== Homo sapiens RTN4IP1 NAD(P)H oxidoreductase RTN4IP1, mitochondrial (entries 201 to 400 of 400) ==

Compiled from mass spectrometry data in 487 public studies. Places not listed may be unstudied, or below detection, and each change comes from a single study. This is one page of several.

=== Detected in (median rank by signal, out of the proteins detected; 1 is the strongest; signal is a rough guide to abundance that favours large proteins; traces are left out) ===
- colorectal tumor | no. 4600 of 10000 (1 study)
- H1299 cells | no. 4000 of 7500 (2 studies, 2900 to 5200)
- microglia | no. 4000 of 7200 (1 study)
- A375 cells | no. 4200 of 8100 (3 studies, 3600 to 4400)
- colon organoids | no. 4000 of 7500 (1 study)
- SK-N-BE(2) cells | no. 3900 of 6800 (2 studies, 3600 to 4100)
- COR-L24 cells | no. 4300 of 8500 (1 study)
- LS1034 cells | no. 4200 of 7900 (1 study)
- SK-MEL-239 cells | no. 3200 of 4700 (1 study)
- LX-2 cells | no. 4000 of 7300 (2 studies, 3800 to 4300)
- A549 cells (Homo sapiens with Simian adenovirus Y25 with Severe acute respiratory syndrome coronavirus 2) | no. 3800 of 6400 (1 study)
- entorhinal cortex | no. 3300 of 4800 (1 study)
- HEK293 cells | no. 4000 of 7200 (22 studies, middle half 3400 to 4800)
- embryonic stem cells | no. 4300 of 8100 (4 studies, 3400 to 5100)
- pancreas | no. 3800 of 6200 (1 study)
- temporal cortex | no. 3500 of 5300 (1 study)
- fibroblasts (Homo sapiens with human cytomegalovirus) | no. 3900 of 6600 (1 study)
- A549 cells (Homo sapiens with Influenza B virus) | no. 3500 of 5300 (1 study)
- CD4+ CAR-T cells | no. 3400 of 5100 (1 study)
- HT-1080 cells | no. 4400 of 8500 (2 studies, 3900 to 5000)
- HaCaT cells (Homo sapiens with Human alphaherpesvirus 1) | no. 3700 of 5800 (1 study)
- organotypic epidermis | no. 3900 of 6700 (1 study)
- midbrain organoids | no. 3800 of 6300 (1 study)
- A549-ACE2 cells (Homo sapiens with Severe acute respiratory syndrome-related coronavirus) | no. 3600 of 5700 (1 study)
- HCT116 cells | no. 4200 of 7500 (10 studies, middle half 3700 to 4800)
- pericytes (Homo sapiens with Human immunodeficiency virus 1 with Severe acute respiratory syndrome coronavirus 2) | no. 3900 of 6500 (1 study)
- Hep3B2.1-7 cells | no. 4000 of 6600 (1 study)
- LS174T cells | no. 3800 of 6000 (1 study)
- aortic smooth muscle cells | no. 3600 of 5300 (1 study)
- NCI-H2030 cells | no. 3900 of 6200 (1 study)
- pericytes (Homo sapiens with Severe acute respiratory syndrome coronavirus 2) | no. 4000 of 6500 (1 study)
- NB1 cells | no. 4500 of 8300 (2 studies, 4400 to 4600)
- iPSC-derived neural cells | no. 4500 of 8300 (1 study)
- OV81.2 cells | no. 4200 of 7200 (1 study)
- mesenchymal stem cells | no. 3900 of 6300 (1 study)
- SUM159PT cells | no. 3600 of 5300 (1 study)
- U1 cells (Homo sapiens with Human immunodeficiency virus 1) | no. 4000 of 6400 (1 study)
- A-498 cells | no. 4300 of 7400 (1 study)
- Ewing sarcoma xenograft tumors (Homo sapiens with Mus musculus) | no. 3700 of 5600 (1 study)
- U937 cells | no. 4200 of 6800 (2 studies, 3900 to 4400)
- neural progenitor cells | no. 4400 of 7500 (2 studies, 3900 to 4800)
- EBC-1 cells | no. 4200 of 7100 (1 study)
- enteroids | no. 4000 of 6300 (1 study)
- EA.hy926 cells | no. 4500 of 7900 (2 studies, 4000 to 5000)
- MV4-11 cells | no. 4700 of 8400 (2 studies, 4500 to 4900)
- HCCLM3 cells | no. 3900 of 5800 (1 study)
- ovarian tumor | no. 4600 of 8100 (2 studies, 4400 to 4800)
- HL-60 cells | no. 3900 of 5900 (1 study)
- testis | no. 3900 of 5700 (1 study)
- AsPC-1 cells | no. 4200 of 6700 (1 study)
- SH-SY5Y cells | no. 4900 of 9000 (6 studies, 3900 to 5300)
- SK-BR-3 cells | no. 3900 of 5600 (1 study)
- Jurkat cells | no. 4500 of 7500 (9 studies, middle half 4300 to 4700)
- SW480 cells | no. 4700 of 8200 (4 studies, 3600 to 5400)
- DKFZ-BT40 cells | no. 3900 of 5600 (1 study)
- AML blasts | no. 4000 of 5800 (2 studies, 3500 to 4500)
- 1BR3-hTERT cells | no. 4500 of 7400 (1 study)
- synovial membrane | no. 4400 of 7000 (1 study)
- BLM cells | no. 4700 of 7700 (1 study)
- iPSC-derived cardiac cells | no. 4400 of 6800 (1 study)
- LPS141 cells | no. 4800 of 8200 (1 study)
- K029A cells | no. 4200 of 6300 (1 study)
- LP-1 cells | no. 4800 of 8100 (1 study)
- HT-29 cells | no. 4900 of 8300 (4 studies, 3900 to 5100)
- prostate cancer organoids | no. 4500 of 7100 (1 study)
- CD4+ T cells | no. 4700 of 7700 (2 studies, 4500 to 5000)
- cortical organoids | no. 4200 of 6100 (1 study)
- QBI-293 cells | no. 4500 of 7000 (1 study)
- DAOY cells | no. 4600 of 7000 (1 study)
- SNU-423 cells | no. 4400 of 6600 (1 study)
- fibroblasts | no. 4700 of 7300 (3 studies, 4100 to 4800)
- head and neck squamous cell carcinoma tumor | no. 5300 of 9200 (1 study)
- RCC4 cells | no. 4400 of 6300 (1 study)
- NCI-H1975 cells | no. 4900 of 7900 (1 study)
- OECM-1 cells | no. 4500 of 6700 (1 study)
- giant cell tumor of bone cells | no. 4600 of 7000 (1 study)
- placenta barrier model | no. 4700 of 7000 (1 study)
- brain endothelial cells | no. 5100 of 8500 (1 study)
- SK-MEL-2 cells | no. 4500 of 6600 (1 study)
- cultured cancer cells | no. 5100 of 8300 (1 study)
- IMR-90 cells | no. 5100 of 8500 (1 study)
- kidney tubular epithelial cells | no. 5400 of 9200 (1 study)
- aortic endothelial cells | no. 5200 of 8600 (1 study)
- fibroblasts (Homo sapiens with Murine respirovirus) | no. 4800 of 7300 (1 study)
- osteosarcoma cells | no. 4800 of 7100 (1 study)
- foreskin fibroblasts | no. 5400 of 9000 (1 study)
- HMC3 cells | no. 5100 of 8200 (1 study)
- lung endothelial cells | no. 5200 of 8500 (1 study)
- liver endothelial cells | no. 5300 of 8400 (1 study)
- kidney endothelial cells | no. 5300 of 8500 (1 study)
- renal proximal tubular epithelial cells | no. 5000 of 7500 (1 study)
- HUVEC | no. 5500 of 8900 (2 studies, 5400 to 5500)
- skin organoid epidermis | no. 4900 of 7100 (1 study)
- glioblastoma cells | no. 4900 of 7200 (1 study)
- urothelial cells | no. 5100 of 7500 (1 study)
- HEK293T cells | no. 5100 of 7600 (10 studies, middle half 4200 to 5300)
- lung | no. 5900 of 9800 (2 studies, 4900 to 6800)
- blood outgrowth endothelial cells | no. 5400 of 8300 (1 study)
- renal proximal tubular epithelial cells (Homo sapiens with BK polyomavirus) | no. 5200 of 7500 (1 study)
- MD55A3 cells | no. 5200 of 7700 (1 study)
- urothelial cells (Homo sapiens with BK polyomavirus) | no. 5200 of 7500 (1 study)
- Flp-In 293 cells | no. 5300 of 7700 (1 study)
- hippocampal graft (Homo sapiens with Mus musculus) | no. 5300 of 7600 (1 study)
- OPM-2 cells | no. 5500 of 8100 (1 study)
- neural stem cells | no. 5600 of 8400 (2 studies, 4600 to 6700)
- PSN1 cells | no. 5900 of 8900 (1 study)
- cardiac endothelial cells | no. 5700 of 8400 (1 study)
- Merkel cell carcinoma xenograft tumor (Homo sapiens with Mus musculus) | no. 6500 of 11000 (1 study)

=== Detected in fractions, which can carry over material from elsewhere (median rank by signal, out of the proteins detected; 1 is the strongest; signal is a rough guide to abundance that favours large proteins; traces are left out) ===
- brain white matter, myelin | no. 400 of 4600 (1 study)
- HEK293 cells, mitochondria | no. 680 of 4200 (1 study)
- K562 cells, mitochondria | no. 620 of 3100 (1 study)
- SHEP21N cells, membranes | no. 850 of 3200 (1 study)
- P493-6 cells, membranes | no. 790 of 2700 (1 study)
- HEK293T cells, mitochondria | no. 820 of 2800 (1 study)

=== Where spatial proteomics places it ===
- mitochondrion | NCI-H1975 cells, NCI-H2009 cells, Flp-In 293 cells, MRC-5 cells, fibroblasts, HFFF2 cells, U2OS cells, liver, HEK293 cells, SGBS adipocytes, THP-1 cells, iNeurons, iPSC-CMs, A549 cells

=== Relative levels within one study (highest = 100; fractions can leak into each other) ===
- SK-BR-3 cells 100, HCC1937 cells 85, LCC2 cells 83, HCC1954 cells 82, down to HCC1187 cells 44
- BT-20 cells 100, T47D cells 94, HCC1419 cells 92, CAL-51 cells 73, down to HCC1143 cells 54
- HCC2157 cells 100, HCC1937 cells 77, MDA-MB-468 cells 74, HCC1599 cells 72, down to BT-549 cells 53
- SK-MEL-1 cells 100, RPMI-7951 cells 96, SK-MEL-3 cells 85, G-361 cells 75, down to SH-4 cells 39
- SU.86.86 cells 100, KYSE-270 cells 60, TT cells 56, COR-L24 cells 40
- induced pluripotent stem cells 100, HUVEC 23, iPSC-derived endothelial cells 20
- CAL-33 cells 100, SK-N-AS cells 65, Jurkat cells 50, HEK293T cells 36
- adipocytes 100, white adipose tissue 96, stromal vascular fraction 50
- Hep3B cells 100, HuH-1 cells 86, PLC/PRF/5 cells 79, Huh7 cells 74, down to SNU-182 cells 40
- K562 cells 100, A431 cells 79, NCI-H2030 cells 62, SK-MEL-2 cells 55, down to SK-MEL-147 cells 24
- PANC-1 cells 100, MIA PaCa-2 cells 53, AsPC-1 cells 49, Panc 10.05 cells 15, down to HPAC cells 11
- Hep3B cells 100, HuH-1 cells 86, PLC/PRF/5 cells 78, Huh7 cells 73, down to PH5CM-LTb1 cells 16
- NOMO-1 cells 100, K562 cells 72, MOLM-16 cells 45
- fractions of MDA-MB-231 cells: motile vesicles 100, blebbisomes 45, large extracellular vesicles 30, small extracellular vesicles 6

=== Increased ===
- adrenocortical tumour vs normal adrenal tissue, in adrenal gland tissue from children: 2× (n=32)
- rosiglitazone vs solvent control, in adipocytes differentiated in culture from stromal vascular fraction cells of human subcutaneous adipose tissue: 4.5× (n=7)
- p53 signature vs FOXJ1-negative epithelium, in laser-microdissected epithelial cells from human fallopian tube lesions and high-grade serous carcinoma: 1.5× (n=5)
- AAV5 triple transfection (72 h) vs mock transfection, in human FreeStyle 293-F (HEK293) suspension cells: 1.7× (n=3)
- HA-tagged Orf9b expression vs mock, in TOM70 knockdown cells, in human HEK293 cells grown on galactose medium: quantified only in KD Orf9b (n=4)
- NDUFB3 knockout vs wild type, in human HEK293T cells: 1.6× (n=3)
- HCMV infection (72 h) vs mock, in wild-type cells, in human HFF-1 foreskin fibroblasts: 1.8× (n=4)
- replicative senescent vs proliferative, in NP-40-insoluble fraction of human IMR90 lung fibroblasts: 1.6× (n=4)
- Ngn2-induced neurons (18 days) vs hiPSCs, in human hiPSC-derived Ngn2-induced neurons vs human hiPSCs: 2× (n=2)
- Torin vs untreated, in quintuple ER-phagy receptor knockout, in day-12 induced neurons derived from human H9 embryonic stem cells: 1.3× (n=3)
- iPSC 201B7 vs parental dermal fibroblasts, in human induced pluripotent stem cells 201B7 vs human dermal fibroblasts HDF1388 in culture: 3.1× (n=3)
- day 60 vs day 5 of maturation, wild type, in human iPSC-derived cardiomyocytes: 6.2× (n=3)
- day 60 vs day 5 of maturation, cTnC D65A mutant, in human iPSC-derived cardiomyocytes: 4.1× (n=3)
- radioresistant vs parental (radiosensitive), in human MDA-MB-231 triple-negative breast cancer cells: 1.7× (n=3)
- day 59 duct-like organoids vs day 13 pancreatic progenitors, in pancreatic cells differentiated in vitro from human embryonic stem cell line HUES8: 2× (n=3)
- 5 uM brequinar (7 days) vs DMSO, in human PaTu-8902 pancreatic cancer cells: 1.3× (n=3)
- retinoic acid in 10% FBS for 6 days vs undifferentiated, in human SH-SY5Y neuroblastoma cells: 2.4× (n=3)
- differentiation for 10 days vs undifferentiated, wild type, in human SH-SY5Y neuroblastoma cells: 2.1× (n=3)
- long-term endurance training vs untrained, in men, in vastus lateralis skeletal muscle of adult men: 1.3× (n=9)
- long-term endurance training vs untrained, in women, in vastus lateralis skeletal muscle of adult women: 1.3× (n=8)
- MVA infection (12 h) vs mock-infected (12 h), in PMA-differentiated human THP-1 macrophages: 1.4× (n=2)
- 2% DMSO vs N2B27 medium without DMSO, in human naive pluripotent stem cells differentiated in 2D culture toward trophectoderm: 1.6×

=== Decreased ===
- EBV infection (2 days) vs uninfected, in primary B cells isolated from human peripheral blood and cultured: 1.6× (n=3)
- EBV infection (4 days) vs uninfected, in primary B cells isolated from human peripheral blood and cultured: 2.3× (n=3)
- EBV infection (7 days) vs uninfected, in primary B cells isolated from human peripheral blood and cultured: 2.3× (n=3)
- EBV infection (14 days) vs uninfected, in primary B cells isolated from human peripheral blood and cultured: 2.4× (n=3)
- EBV infection (28 days) vs uninfected, in primary B cells isolated from human peripheral blood and cultured: 2.4× (n=3)
- GC7 vs untreated, in human DU145 prostate cancer cells: quantified only in DU145 control (n=3)
- embryoid bodies vs iPSCs, in embryoid bodies differentiated from human hi12 iPSCs vs human hi12 induced pluripotent stem cells: 1.5× (n=3)
- indisulam (24 h) vs DMSO, in human HCT116 cells: 1.6× (n=6)
- GTPBP8 knockout vs wild type, in mitochondria isolated from human HEK293 cells: 2.1× (n=3)
- ATP5F1B knockout vs wild type, in human HEK293 cells: 1.8× (n=3)
- chronic heat stress 39 °C for 1 day vs 37 °C, wild type, in human HEK293T cells: 1.9× (n=3)
- chronic heat stress 39 °C for 4 days vs 37 °C, wild type, in human HEK293T cells: 2.1× (n=3)
- chronic heat stress 39 °C for 1 day vs 37 °C, Hsp90α knockout, in human HEK293T cells: 1.6× (n=3)
- chronic heat stress 39 °C for 4 days vs 37 °C, Hsp90α knockout, in human HEK293T cells: 2.4× (n=3)
- chronic heat stress 39 °C for 4 days vs 37 °C, Hsp90β knockout, in human HEK293T cells: 1.8× (n=3)
- elesclomol with CuCl2 vs vehicle (DMSO), in human HT-1080 fibrosarcoma cells: 1.3× (n=3)
- hydrogen peroxide (2 h, lysed 24 h later) vs untreated, in proliferative early-passage human IMR90 lung fibroblasts: 2× (n=3)
- day 1 vs day 0 of neuronal differentiation, in H9 human embryonic stem cells differentiating into induced neurons by NGN2 induction: 1.5× (n=2)
- day 2 vs day 0 of neuronal differentiation, in H9 human embryonic stem cells differentiating into induced neurons by NGN2 induction: 1.7× (n=2)
- day 4 vs day 0 of neuronal differentiation, in H9 human embryonic stem cells differentiating into induced neurons by NGN2 induction: 1.5× (n=2)
- day 6 vs day 0 of neuronal differentiation, in H9 human embryonic stem cells differentiating into induced neurons by NGN2 induction: 1.6× (n=2); this study has 3 more such comparisons
- Crohn's disease vs healthy control, in intestinal biopsies (ileum or colon) from newly diagnosed, treatment-naive patients and healthy controls: 1.9× (n=67)
- iPSC-derived endothelial cells (day 21) vs undifferentiated iPSCs, in human iPSC-derived endothelial cells vs human induced pluripotent stem cells: 3.7× (n=3)
- day 3 of neuronal differentiation vs undifferentiated iPSCs, in human KOLF2.1J iPSCs differentiated into neurons in culture: 1.8× (n=5)
- day 14 of neuronal differentiation vs undifferentiated iPSCs, in human KOLF2.1J iPSCs differentiated into neurons in culture: 1.5× (n=5)
- day 4 of differentiation vs day 0 iPSCs, in human Ff-I01 iPSCs differentiated into hepatocyte-like cells in 2D culture: 2.5× (n=2)
- day 7 of differentiation vs day 0 iPSCs, in human Ff-I01 iPSCs differentiated into hepatocyte-like cells in 2D culture: 1.8× (n=3)
- day 9 of differentiation vs day 0 iPSCs, in human Ff-I01 iPSCs differentiated into hepatocyte-like cells in 2D culture: 1.9× (n=3)
- day 11 of differentiation vs day 0 iPSCs, in human Ff-I01 iPSCs differentiated into hepatocyte-like cells in 2D culture: 1.8× (n=3)
- day 13 of differentiation vs day 0 iPSCs, in human Ff-I01 iPSCs differentiated into hepatocyte-like cells in 2D culture: 1.7× (n=3)
- heat shock (0 h recovery) vs mock shock, in NP-40-soluble proteins of human K562 cells: 1.4× (n=3)
- heat shock (1 h recovery) vs mock shock, in NP-40-soluble proteins of human K562 cells: 1.5× (n=3)
- heat shock (2 h recovery) vs mock shock, in NP-40-soluble proteins of human K562 cells: 1.6× (n=3)
- heat shock (3 h recovery) vs mock shock, in NP-40-soluble proteins of human K562 cells: 1.7× (n=3)
- TGF-β1 (10 days) vs untreated, in human MCF10A cells: 1.5× (n=2)
- long-term estrogen-deprived (LTED) cells in their own estrogen-free medium vs parental cells in normal medium, in human MCF7 breast cancer cells: 1.6× (n=3)
- TR-57 (150 nM, 48 h) vs DMSO vehicle, in human MDA-MB-231 triple-negative breast cancer cells: 1.6× (n=11)
- 5 uM brequinar (24 h) vs DMSO, in human PaTu-8988T pancreatic cancer cells: 1.3× (n=3)
- PC3 prostate cancer cells vs benign RWPE-1 cells, both in MEM, in human PC3 prostate cancer cells vs human RWPE-1 benign prostate epithelial cells: 2.1× (n=3)
- 500 nM decitabine vs untreated, in human SKOV3-IP1 ovarian cancer cells: 1.9× (n=3)
- 4 days vs 0 min of differentiation, in human pluripotent stem cells differentiating into cerebral organoids: 1.4× (n=4)

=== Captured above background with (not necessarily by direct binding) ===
- x-alk-TA probe with UV vs without UV, in neutravidin pull-downs of clicked probe-labeled proteins from human epithelial cancer cells: 2.4× (n=4)
- MTS-APEX2 labelling pull-down vs negative control, in streptavidin pull-downs of biotin-labelled proteins from human HEK293 cells expressing mitochondrial matrix-targeted APEX2: quantified only in MTS-APEX2 (n=3)

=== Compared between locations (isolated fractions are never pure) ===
- primary adipocytes vs stromal vascular fraction, in Homo sapiens: 1.9× higher (n=7)
- membrane/organelle fraction vs cytosol, resting cells, in Homo sapiens CD4+ T cells: 4.5× higher (n=3)
- foreskin fibroblasts vs H9 embryonic stem cells, in Homo sapiens: 1.4× lower (n=3)
- HUVECs vs iPSCs, in Homo sapiens: 3.6× lower (n=3)
- MoVes vs small EVs, in extracellular vesicles from human MDA-MB-231 breast cancer cells: 18× higher (n=3)
- whole adipose tissue vs stromal vascular fraction, in Homo sapiens: 2× higher (n=7)